**Zea mays Chaperone protein dnaJ 3 (LOC100280317)**

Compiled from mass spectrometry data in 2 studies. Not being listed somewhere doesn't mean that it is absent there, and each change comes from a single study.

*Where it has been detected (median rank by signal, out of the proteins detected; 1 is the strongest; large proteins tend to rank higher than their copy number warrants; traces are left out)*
- root — rank 830 of 5200 (1 study)

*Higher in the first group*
- leaves of popcorn maize seedlings of the osmotic-tolerant inbred line 1824-2 | PEG osmotic stress vs control in tolerant line | 2.1-fold (n=3)
- leaves of popcorn maize seedlings of the osmotic-sensitive inbred line 1877-3 | PEG osmotic stress vs control in sensitive line | 3.7-fold (n=3)